## rab GDP dissociation inhibitor beta isoform X1 (XP_023488108.1) in Equus caballus

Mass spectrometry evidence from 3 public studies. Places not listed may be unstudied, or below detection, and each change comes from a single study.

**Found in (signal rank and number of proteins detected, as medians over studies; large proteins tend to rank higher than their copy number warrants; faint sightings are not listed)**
- conceptus | #210 of 730 (1 study)
- gluteal muscle | #140 of 310 (1 study)

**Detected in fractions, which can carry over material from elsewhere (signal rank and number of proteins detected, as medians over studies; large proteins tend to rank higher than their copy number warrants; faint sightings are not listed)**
- uterine fluid, extracellular vesicles | #50 of 950 (1 study)